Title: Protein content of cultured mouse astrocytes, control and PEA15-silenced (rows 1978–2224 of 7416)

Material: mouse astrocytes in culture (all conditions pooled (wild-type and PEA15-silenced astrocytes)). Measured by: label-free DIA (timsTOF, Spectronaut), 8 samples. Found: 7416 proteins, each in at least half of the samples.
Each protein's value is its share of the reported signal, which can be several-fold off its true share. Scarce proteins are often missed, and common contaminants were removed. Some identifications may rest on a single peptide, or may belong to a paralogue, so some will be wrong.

2',5'-phosphodiesterase 12 (Pde12): 74 ppm; Small ribosomal subunit protein eS21 (Rps21): 74 ppm; Traf2 and NCK-interacting protein kinase (Tnik): 74 ppm; Signal recognition particle 9 kDa protein (Srp9): 74 ppm; Small ribosomal subunit protein eS6 (Rps6): 74 ppm; Sulfate transporter (Slc26a2): 74 ppm; Signal transducing adapter molecule 1 (Stam): 74 ppm; NADH dehydrogenase [ubiquinone] 1 beta subcomplex subunit 5, mitochondrial (Ndufb5): 74 ppm; Cysteine and histidine-rich domain-containing protein 1 (Chordc1): 74 ppm; Vacuolar protein sorting-associated protein 16 homolog (Vps16): 74 ppm; Cullin-associated NEDD8-dissociated protein 2 (Cand2): 74 ppm; Protein unc-45 homolog A (Unc45a): 74 ppm; Regulator of MON1-CCZ1 complex (Rmc1): 74 ppm; Eukaryotic translation initiation factor 1A (Eif1a): 74 ppm; Sodium-coupled neutral amino acid transporter 3 (Slc38a3): 74 ppm; Exportin-1 (Xpo1): 74 ppm; Inactive C-alpha-formylglycine-generating enzyme 2 (Sumf2): 74 ppm; Cytochrome b-c1 complex subunit 8 (Uqcrq): 74 ppm; Phytanoyl-CoA dioxygenase domain-containing protein 1 (Phyhd1): 74 ppm; Ubiquitin conjugation factor E4 B (Ube4b): 74 ppm; Nuclear factor 1 X-type (Nfix): 74 ppm; U6 snRNA-associated Sm-like protein LSm3 (Lsm3): 74 ppm, found in 7 of 8; COX assembly mitochondrial protein homolog (Cmc1): 73 ppm; Endoplasmic reticulum membrane protein complex subunit 7 (Emc7): 73 ppm; Actin filament-associated protein 1-like 2 (Afap1l2): 73 ppm; Fucose mutarotase (Fuom): 73 ppm; Protein lin-7 homolog C (Lin7c): 73 ppm; ER membrane protein complex subunit 8 (Emc8): 73 ppm; Partitioning defective 3 homolog B (Pard3b): 73 ppm.
Glycerol-3-phosphate phosphatase (Pgp): 73 ppm; Volume-regulated anion channel subunit LRRC8A (Lrrc8a): 73 ppm; Transcriptional adapter 1 (Tada1): 73 ppm; Large ribosomal subunit protein mL39 (Mrpl39): 73 ppm; NEDD8-activating enzyme E1 regulatory subunit (Nae1): 73 ppm; Insulin-like growth factor-binding protein 2 (Igfbp2): 73 ppm; Cytochrome P450 4F3 (Cyp4f3): 73 ppm; GPI-anchor transamidase component PIGT (Pigt): 73 ppm; Translocation protein SEC63 homolog (Sec63): 73 ppm; Proteasome subunit beta type-7 (Psmb7): 73 ppm; Exocyst complex component 3 (Exoc3): 73 ppm; General transcription factor II-I (Gtf2i): 73 ppm; Isochorismatase domain-containing protein 2B (Isoc2b): 73 ppm; Carnitine O-acetyltransferase (Crat): 73 ppm; Kinesin-like protein KIF13A (Kif13a): 73 ppm; Neurofibromin (Nf1): 73 ppm; Retinol dehydrogenase 11 (Rdh11): 72 ppm; Ras GTPase-activating protein-binding protein 2 (G3bp2): 72 ppm; Nardilysin (Nrdc): 72 ppm; RUN and FYVE domain-containing protein 2 (Rufy2): 72 ppm; Tudor and KH domain-containing protein (Tdrkh): 72 ppm; ATP-dependent RNA helicase SUPV3L1, mitochondrial (Supv3l1): 72 ppm; Cullin-1 (Cul1): 72 ppm; Large ribosomal subunit protein uL18 (Rpl5): 72 ppm; Drebrin-like protein (Dbnl): 72 ppm; Signal transducer and activator of transcription 2 (Stat2): 72 ppm; Hexokinase-3 (Hk3): 72 ppm; Ras-related protein Rab-6A (Rab6a): 72 ppm; Target of rapamycin complex 2 subunit MAPKAP1 (Mapkap1): 72 ppm.
H-2 class I histocompatibility antigen, D-B alpha chain (H2-D1): 72 ppm; Protein kinase C and casein kinase II substrate protein 3 (Pacsin3): 72 ppm; E3 ubiquitin-protein ligase RNF14 (Rnf14): 72 ppm; Mitochondrial import receptor subunit TOM20 homolog (Tomm20): 72 ppm; WD repeat-containing protein 81 (Wdr81): 72 ppm; Zinc finger C2HC domain-containing protein 1A (Zc2hc1a): 72 ppm; Exosome complex component RRP41 (Exosc4): 72 ppm; Sorting nexin-27 (Snx27): 72 ppm; Glutaminase kidney isoform, mitochondrial (Gls): 72 ppm; Vacuolar protein sorting-associated protein 51 homolog (Vps51): 72 ppm; Guanine nucleotide-binding protein G(i) subunit alpha-3 (Gnai3): 72 ppm; Tyrosine-protein phosphatase non-receptor type 23 (Ptpn23): 72 ppm; Protein PBDC1 (Pbdc1): 72 ppm; TGF-beta-activated kinase 1 and MAP3K7-binding protein 1 (Tab1): 72 ppm; Protein FAM98A (Fam98a): 72 ppm; B9 domain-containing protein 1 (B9d1): 72 ppm; Poly(rC)-binding protein 4 (Pcbp4): 72 ppm; NADH dehydrogenase [ubiquinone] 1 alpha subcomplex subunit 9, mitochondrial (Ndufa9): 71 ppm; Rho-related GTP-binding protein RhoB (Rhob): 71 ppm; Ral GTPase-activating protein subunit alpha-1 (Ralgapa1): 71 ppm; TOM1-like protein 2 (Tom1l2): 71 ppm; Vacuolar protein sorting-associated protein 18 homolog (Vps18): 71 ppm; Alpha-mannosidase 2 (Man2a1): 71 ppm; Dolichyl-diphosphooligosaccharide--protein glycosyltransferase subunit KCP2 (Krtcap2): 71 ppm; Protein phosphatase 1 regulatory subunit 14B (Ppp1r14b): 71 ppm; Adenylosuccinate synthetase isozyme 1 (Adss1): 71 ppm; Ectonucleoside triphosphate diphosphohydrolase 2 (Entpd2): 71 ppm; Atypical kinase COQ8B, mitochondrial (Coq8b): 71 ppm; Ragulator complex protein LAMTOR5 (Lamtor5): 71 ppm.
Lipid droplet-regulating VLDL assembly factor AUP1 (Aup1): 71 ppm; Autophagy protein 5 (Atg5): 71 ppm; Protein mono-ADP-ribosyltransferase PARP10 (Parp10): 71 ppm; Coiled-coil domain-containing protein 93 (Ccdc93): 71 ppm; Ras-related GTP-binding protein D (Rragd): 71 ppm; Glycogen synthase kinase-3 beta (Gsk3b): 71 ppm; Muscleblind-like protein 1 (Mbnl1): 71 ppm; Protein RUFY3 (Rufy3): 71 ppm; 3'(2'),5'-bisphosphate nucleotidase 1 (Bpnt1): 71 ppm; GDH/6PGL endoplasmic bifunctional protein (H6pd): 71 ppm; 3-ketodihydrosphingosine reductase (Kdsr): 71 ppm; Myotubularin-related protein 5 (Sbf1): 71 ppm; U8 snoRNA-decapping enzyme (Nudt16): 70 ppm; 7-dehydrocholesterol reductase (Dhcr7): 70 ppm; Sequestosome-1 (Sqstm1): 70 ppm; Ras-related protein Rab-32 (Rab32): 70 ppm; Nucleotide exchange factor SIL1 (Sil1): 70 ppm; Ubiquitin-like modifier-activating enzyme 6 (Uba6): 70 ppm; Large ribosomal subunit protein eL27 (Rpl27): 70 ppm; BRI3-binding protein (Bri3bp): 70 ppm; SUMO-conjugating enzyme UBC9 (Ube2i): 70 ppm; Type 1 phosphatidylinositol 4,5-bisphosphate 4-phosphatase (Pip4p1): 70 ppm; 2-hydroxyacyl-CoA lyase 1 (Hacl1): 70 ppm; Trafficking protein particle complex subunit 4 (Trappc4): 70 ppm; Vesicular integral-membrane protein VIP36 (Lman2): 70 ppm; Septin-5 (Septin5): 70 ppm; Protein PRRC2A (Prrc2a): 70 ppm; Geranylgeranyl transferase type-2 subunit alpha (Rabggta): 70 ppm; Rab3 GTPase-activating protein non-catalytic subunit (Rab3gap2): 70 ppm.
Multifunctional procollagen lysine hydroxylase and glycosyltransferase LH3 (Plod3): 70 ppm; Small ribosomal subunit protein mS34 (Mrps34): 70 ppm; DnaJ homolog subfamily A member 3, mitochondrial (Dnaja3): 70 ppm; Rho GTPase-activating protein 18 (Arhgap18): 70 ppm; Hepatocyte growth factor-regulated tyrosine kinase substrate (Hgs): 70 ppm; Diphosphoinositol polyphosphate phosphohydrolase 2 (Nudt4): 70 ppm; ATP-dependent RNA helicase DDX42 (Ddx42): 70 ppm; Serine hydrolase-like protein (Serhl): 70 ppm; Exocyst complex component 7 (Exoc7): 70 ppm; Mitogen-activated protein kinase kinase kinase kinase 4 (Map4k4): 70 ppm; Neural cell adhesion molecule 1 (Ncam1): 69 ppm; Protein YIPF4 (Yipf4): 69 ppm; V-type proton ATPase 116 kDa subunit a 2 (Atp6v0a2): 69 ppm; BLOC-1-related complex subunit 5 (Borcs5): 69 ppm; Ras-related protein Rab-21 (Rab21): 69 ppm; Beta-adrenergic receptor kinase 1 (Grk2): 69 ppm; Inositol 1,4,5-trisphosphate-gated calcium channel ITPR2 (Itpr2): 69 ppm; 1,5-anhydro-D-fructose reductase (Akr1e2): 69 ppm; WD repeat-containing protein 11 (Wdr11): 69 ppm; Histone H1.5 (H1-5): 69 ppm; TP53-binding protein 1 (Tp53bp1): 69 ppm; DnaJ homolog subfamily B member 1 (Dnajb1): 69 ppm; Interferon-activable protein 204 (Ifi204): 69 ppm; Glutathione reductase, mitochondrial (Gsr): 69 ppm; Serine/threonine-protein phosphatase 2A 56 kDa regulatory subunit beta isoform (Ppp2r5b): 69 ppm; Surfeit locus protein 4 (Surf4): 69 ppm; Pre-mRNA 3'-end-processing factor FIP1 (Fip1l1): 69 ppm; Destrin (Dstn): 68 ppm; Ethylmalonyl-CoA decarboxylase (Echdc1): 68 ppm.
Cullin-3 (Cul3): 68 ppm; Protein C10 (Grcc10): 68 ppm; Probable ATP-dependent RNA helicase DDX46 (Ddx46): 68 ppm; CDKN2A-interacting protein (Cdkn2aip): 68 ppm; Myotubularin-related protein 10 (Mtmr10): 68 ppm; Protein PRRC1 (Prrc1): 68 ppm; Ribosomal protein S6 kinase alpha-5 (Rps6ka5): 68 ppm; Peroxisomal carnitine O-octanoyltransferase (Crot): 68 ppm; Interferon-activable protein 211 (Ifi211): 68 ppm; Mitotic-spindle organizing protein 1 (Mzt1): 68 ppm; EKC/KEOPS complex subunit Tp53rkb (Tp53rkb): 68 ppm; E3 ubiquitin-protein ligase XIAP (Xiap): 68 ppm; Replication protein A 70 kDa DNA-binding subunit (Rpa1): 68 ppm; Large ribosomal subunit protein uL23m (Mrpl23): 68 ppm; Ras GTPase-activating protein 3 (Rasa3): 68 ppm; Gamma-soluble NSF attachment protein (Napg): 68 ppm; Chloride intracellular channel protein 4 (Clic4): 67 ppm; Synapse-associated protein 1 (Syap1): 67 ppm; Protein phosphatase 1A (Ppm1a): 67 ppm; Septin-4 (Septin4): 67 ppm; Serine/threonine-protein kinase VRK3 (Vrk3): 67 ppm; Transcription and mRNA export factor ENY2 (Eny2): 67 ppm; Alpha/beta-tubulin-N-acetyltransferase 9 (Nat9): 67 ppm; Activator of 90 kDa heat shock protein ATPase homolog 1 (Ahsa1): 67 ppm; WD repeat-containing protein 35 (Wdr35): 67 ppm; Translin (Tsn): 67 ppm; Adenylate kinase isoenzyme 5 (Ak5): 67 ppm; Vacuolar protein-sorting-associated protein 36 (Vps36): 67 ppm; Caspase-1 (Casp1): 67 ppm.
Charged multivesicular body protein 1a (Chmp1a): 67 ppm; Cysteine-rich protein 1 (Crip1): 67 ppm; Aldehyde dehydrogenase 1A1 (Aldh1a1): 67 ppm; Mitofusin-1 (Mfn1): 67 ppm; F-box/LRR-repeat protein 20 (Fbxl20): 67 ppm; Serine/arginine repetitive matrix protein 2 (Srrm2): 66 ppm; THO complex subunit 1 (Thoc1): 66 ppm; ERO1-like protein alpha (Ero1a): 66 ppm; Nuclear receptor corepressor 2 (Ncor2): 66 ppm; Serum paraoxonase/arylesterase 2 (Pon2): 66 ppm; Translation initiation factor IF-2, mitochondrial (Mtif2): 66 ppm; Glia-derived nexin (Serpine2): 66 ppm; Protein NDRG3 (Ndrg3): 66 ppm; Ubiquitin conjugation factor E4 A (Ube4a): 66 ppm; Acetyl-CoA acetyltransferase, cytosolic (Acat2): 66 ppm; Junction-mediating and -regulatory protein (Jmy): 66 ppm; Cytoplasmic dynein 2 heavy chain 1 (Dync2h1): 66 ppm; Eukaryotic translation initiation factor 3 subunit J-A (Eif3j1/Eif3j2): 66 ppm; RNA-binding protein NOB1 (Nob1): 66 ppm; Iron-sulfur cluster assembly 2 homolog, mitochondrial (Isca2): 66 ppm; Immediate early response 3-interacting protein 1 (Ier3ip1): 66 ppm; Phospholipid-transporting ATPase ABCA1 (Abca1): 66 ppm; Striatin (Strn): 66 ppm; Phosphoinositide 3-kinase regulatory subunit 4 (Pik3r4): 66 ppm; ADP-ribosylhydrolase ARH3 (Adprs): 66 ppm; Disks large homolog 1 (Dlg1): 66 ppm; Thyroid hormone receptor-associated protein 3 (Thrap3): 66 ppm; Nuclear factor NF-kappa-B p100 subunit (Nfkb2): 66 ppm; RAC-alpha serine/threonine-protein kinase (Akt1): 66 ppm.
Elongation factor G, mitochondrial (Gfm1): 66 ppm; Ubiquilin-4 (Ubqln4): 66 ppm; Mitochondrial import receptor subunit TOM6 homolog (Tomm6): 66 ppm; Vacuolar protein sorting-associated protein 45 (Vps45): 66 ppm; Nucleolar protein 58 (Nop58): 66 ppm; Tubulin beta-3 chain (Tubb3): 65 ppm; Transducin beta-like protein 2 (Tbl2): 65 ppm; Sorting nexin-12 (Snx12): 65 ppm; G-protein coupled receptor-associated protein LMBRD2 (Lmbrd2): 65 ppm; Oxygen-dependent coproporphyrinogen-III oxidase, mitochondrial (Cpox): 65 ppm; Wolframin (Wfs1): 65 ppm; ATP-dependent zinc metalloprotease YME1L1 (Yme1l1): 65 ppm; Lysine-specific histone demethylase 1A (Kdm1a): 65 ppm; Sulfite oxidase, mitochondrial (Suox): 65 ppm; Dedicator of cytokinesis protein 9 (Dock9): 65 ppm; Protein-glucosylgalactosylhydroxylysine glucosidase (Pgghg): 65 ppm; Integrin alpha-7 (Itga7): 65 ppm; Rootletin (Crocc): 65 ppm; CBP80/20-dependent translation initiation factor (Ctif): 65 ppm; NF-kappa-B essential modulator (Ikbkg): 65 ppm; Mitochondrial import receptor subunit TOM40 homolog (Tomm40): 65 ppm; 5'-3' exoribonuclease 1 (Xrn1): 65 ppm; Membrane protein MLC1 (Mlc1): 65 ppm; SLIT-ROBO Rho GTPase-activating protein 3 (Srgap3): 65 ppm; Ubiquitin-like modifier-activating enzyme 5 (Uba5): 65 ppm; Trans-1,2-dihydrobenzene-1,2-diol dehydrogenase (Dhdh): 65 ppm; Elongation factor Ts, mitochondrial (Tsfm): 65 ppm; NAD(+) hydrolase SARM1 (Sarm1): 65 ppm; Ran-binding protein 3 (Ranbp3): 65 ppm.
Selenoprotein F (Selenof): 64 ppm; Abl interactor 1 (Abi1): 64 ppm; Microtubule cross-linking factor 3 (Mtcl3): 64 ppm; TRIO and F-actin-binding protein (Triobp): 64 ppm; IQ motif and SEC7 domain-containing protein 1 (Iqsec1): 64 ppm; BAR/IMD domain-containing adapter protein 2 (Baiap2): 64 ppm; RNA 3'-terminal phosphate cyclase (RtcA): 64 ppm; Ras-related protein Rab-35 (Rab35): 64 ppm; BolA-like protein 1 (Bola1): 64 ppm; Neuronal growth regulator 1 (Negr1): 64 ppm; Small ribosomal subunit protein bS21m (Mrps21): 64 ppm; Coatomer subunit epsilon (Cope): 64 ppm; Thrombospondin-1 (Thbs1): 64 ppm; Disco-interacting protein 2 homolog A (Dip2a): 64 ppm; Protein jagunal homolog 1 (Jagn1): 64 ppm.